**tRNA N6-adenosine threonylcarbamoyltransferase (tsaD) in Pseudomonas aeruginosa**

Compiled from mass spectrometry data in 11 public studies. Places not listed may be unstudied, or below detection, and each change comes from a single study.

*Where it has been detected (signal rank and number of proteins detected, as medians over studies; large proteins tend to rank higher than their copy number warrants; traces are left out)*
- cultured cells (Pseudomonas aeruginosa with Pseudomonas phage WCHPA-P1)	rank 1200 of 3400 (1 study)
- cultured cells (Pseudomonas aeruginosa with Pseudomonas phage phiKZ)	rank 1500 of 3000 (2 studies, 1100 to 1900)
- cultured cells	rank 1700 of 3300 (9 studies, middle half 1300 to 1900)
- intracellular in epithelial cells (Pseudomonas aeruginosa with Homo sapiens)	rank 2400 of 4200 (1 study)

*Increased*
- nutrient-replete growth vs 48 h nitrogen starvation, in Pseudomonas aeruginosa UCBPP-PA14 cells in MOPS minimal medium: 3.3-fold (n=4)